# Cytochrome c oxidase assembly factor 7 (coa7) in Danio rerio

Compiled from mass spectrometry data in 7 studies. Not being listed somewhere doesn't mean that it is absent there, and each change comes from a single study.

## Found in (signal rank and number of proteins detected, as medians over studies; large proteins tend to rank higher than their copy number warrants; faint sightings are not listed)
* ventricle  #1400 of 5000 (1 study)
* atrium  #1800 of 5300 (1 study)
* embryo  #1700 of 3800 (1 study)
* PAC2 cells  #2400 of 6400 (1 study)
* larval trunk  #2300 of 5700 (1 study)
* liver  #2500 of 5200 (1 study)
* larva  #3100 of 6000 (1 study)
* sperm  #3100 of 4700 (1 study)

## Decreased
* day 14 (stationary phase) vs day 8 (exponential phase) — zebrafish PAC2 embryonic cell line cultured cells — 1.6x (n=4)
* day 28 (late stationary phase) vs day 4 (early exponential phase) — zebrafish PAC2 embryonic cell line cultured cells — 3.2x (n=3)
* day 18 (early stationary phase) vs day 7 (mid-exponential phase) — zebrafish PAC2 embryonic cell line cultured cells — 3.7x (n=3)